Escherichia coli Uncharacterized protein YmgD (ymgD)

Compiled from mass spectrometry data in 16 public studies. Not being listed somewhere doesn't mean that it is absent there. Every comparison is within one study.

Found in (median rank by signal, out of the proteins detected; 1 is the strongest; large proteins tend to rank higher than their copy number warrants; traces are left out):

cultured cells: rank 1200 of 2200 (9 studies, middle half 840 to 1300)
biofilm: rank 1500 of 2400 (1 study)
cultured cells (Escherichia coli with Escherichia virus T7): rank 1900 of 2700 (1 study)
SNU-C5 cells (Homo sapiens with Escherichia coli): rank 6200 of 9100 (1 study)

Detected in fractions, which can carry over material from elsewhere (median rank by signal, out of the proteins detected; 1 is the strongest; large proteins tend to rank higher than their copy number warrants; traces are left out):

cultured cells, extracellular vesicles: rank 140 of 580 (1 study)

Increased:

editing-deficient IleRS vs wild-type IleRS, both with clpB deletion and valine added, in Escherichia coli K-12 cells: 6.4x (n=4)
editing-deficient IleRS vs wild-type IleRS, both with clpB deletion and norvaline added, in Escherichia coli K-12 cells: 3x (n=4)
valine added vs no addition, editing-deficient IleRS with clpB deletion, in Escherichia coli K-12 cells: 3.3x (n=4)
valine added vs no addition, editing-deficient IleRS, in Escherichia coli K-12 cells: 2.5x (n=4)
norvaline added vs no addition, editing-deficient IleRS, in Escherichia coli K-12 cells: 2.6x (n=4)
human serum vs RPMI medium, 2 h, in Escherichia coli clinical strain MS14387 cells: 1.5x (n=6)
nanopillar surface NW-850-5 vs smooth titanium control surface, in Escherichia coli K12 cells recovered from titanium discs after 24 h: 2x (n=3)
rpoB H526Y mutant vs wild type, in Escherichia coli MG1655 cultures grown to mid-log phase: 4.3x (n=3)
relA spoT double mutant vs wild type, in Escherichia coli MG1655 cultures grown to mid-log phase: 2.5x (n=3)
cystobactamid-resistant mutant vs wild type, in Escherichia coli clinical isolate 1 cultured to early stationary phase: 1.8x (n=4)
cystobactamid-resistant mutant vs wild type, in Escherichia coli clinical isolate 2 cultured to early stationary phase: 1.7x (n=4)
tusA deletion vs wild type, in Escherichia coli BW25113 cells grown anaerobically in LB with nitrate: 2x (n=3)
2,2'-dipyridyl (iron chelation) vs no chelator, in tusA deletion, in Escherichia coli BW25113 cells grown anaerobically in LB with nitrate: 1.6x (n=3)
EPEC-0 infection (2 h) vs uninfected, in human SNU-C5 colorectal cancer cells: 15x (n=2)
EPEC-2 infection (2 h) vs uninfected, in human SNU-C5 colorectal cancer cells: 53x (n=2)
EPEC-1 TirAA infection (2 h) vs uninfected, in human SNU-C5 colorectal cancer cells: 93x (n=2)

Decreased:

aerobic vs anaerobic growth, wild type, in uropathogenic Escherichia coli CFT073 cells grown in MOPS glucose minimal medium: 1.6x (n=3)
aerobic vs anaerobic growth, wild type, in Escherichia coli K-12 MG1655 cells grown in MOPS glucose minimal medium: 3.6x (n=3)
nitroxoline-resistant mutant M1 vs wild type, in Escherichia coli ATCC 25922 grown to early stationary phase in Mueller-Hinton broth: 2.1x (n=4)
nitroxoline-resistant mutant M7 vs wild type, in Escherichia coli ATCC 25922 grown to early stationary phase in Mueller-Hinton broth: 2.1x (n=4)
tolC ybjP double deletion vs wild type, exponential phase, in Escherichia coli BW25113 cells grown in Mueller Hinton broth, exponential phase: 11x (n=3)
tolC ybjP double deletion vs wild type, stationary phase, in Escherichia coli BW25113 cells grown in Mueller Hinton broth, stationary phase: 4x (n=3)